Title: Probable secreted beta-glucosidase SIM1 (SIM1) in Saccharomyces cerevisiae

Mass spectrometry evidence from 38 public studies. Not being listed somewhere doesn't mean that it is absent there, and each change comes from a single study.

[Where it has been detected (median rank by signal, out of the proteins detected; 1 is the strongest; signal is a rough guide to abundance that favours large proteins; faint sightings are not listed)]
colonies; rank 960 of 2500 (1 study)
cultured cells; rank 1800 of 3800 (32 studies, middle half 1400 to 2100)

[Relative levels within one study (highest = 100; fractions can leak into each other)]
fractions of cultured cells: 50 kDa filter retentate 100, 30 kDa filter retentate 24, 100 kDa filter retentate 24
fractions of cultured cells: 6,000 g pellet 100, 12,000 g pellet 79, 3,000 g pellet 75, 1,000 g pellet 70, down to 78,000 g pellet 16

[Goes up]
tunicamycin (4 h) vs untreated — wild-type Saccharomyces cerevisiae cells grown in SCD medium — 4.9-fold (n=4)
tunicamycin (2 h) vs untreated — wild-type Saccharomyces cerevisiae cells grown in SCD medium — 1.9-fold (n=4)
tunicamycin (4 h) vs untreated, in rpn4 deletion cells — wild-type Saccharomyces cerevisiae cells grown in SCD medium — 4.8-fold (n=4)
42 °C for 60 min vs 25 °C, Hsf1-depleted Msn2/4-deleted cells — Saccharomyces cerevisiae cells — 3.5-fold (n=3)
37 °C for 60 min vs 25 °C, Hsf1-depleted Msn2/4-deleted cells — Saccharomyces cerevisiae cells — 3.3-fold (n=3)
42 °C for 30 min vs 25 °C, Hsf1-depleted Msn2/4-deleted cells — Saccharomyces cerevisiae anchor-away strain cells — 2.5-fold (n=3)
2 h recovery vs YPE growth, wild type — Saccharomyces cerevisiae cells — 1.6-fold (n=3)
heat stress (39 C) vs unstressed — formaldehyde cross-linked total lysate (low-speed clarified) of Saccharomyces cerevisiae cells expressing Myc-tagged Tpk3 — 1.6-fold (n=3)
desiccated and rehydrated soluble fraction vs total lysate — clarified lysate of Saccharomyces cerevisiae BY4742 cells from log-phase culture — 1.6-fold (n=3)
8 mM DTT (2 h) vs untreated — whole-cell homogenate of Saccharomyces cerevisiae (strain SSY122) cells grown in SCD medium — 14-fold (n=3)
2 ug/ml tunicamycin (3 h) vs untreated — whole-cell homogenate of Saccharomyces cerevisiae (strain SSY122) cells grown in SCD medium — 3-fold (n=3)
prior heat shock vs no heat shock, 1 h glucose starvation — haploid Saccharomyces cerevisiae cells grown in SCD medium — 4.4-fold (n=4)
37 °C vs 23 °C in wild type — mitochondria isolated from Saccharomyces cerevisiae YPH499 cells — 3.1-fold (n=4)

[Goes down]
UPF3 deletion vs wild type — Saccharomyces cerevisiae cells — 1.5-fold (n=4)
2 h glycerol at 37°C vs glucose, wild type — Saccharomyces cerevisiae BY4741 cells — 3.8-fold (n=4)
oleate vs glucose as carbon source — whole cells of Saccharomyces cerevisiae strain BY4741 — 6.9-fold (n=4)

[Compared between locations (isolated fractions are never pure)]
pellet vs supernatant fraction, unstressed — high-speed sedimentation fractions of cross-linked lysate of Saccharomyces cerevisiae cells expressing Myc-tagged Tpk3 — 3.1-fold higher (n=3)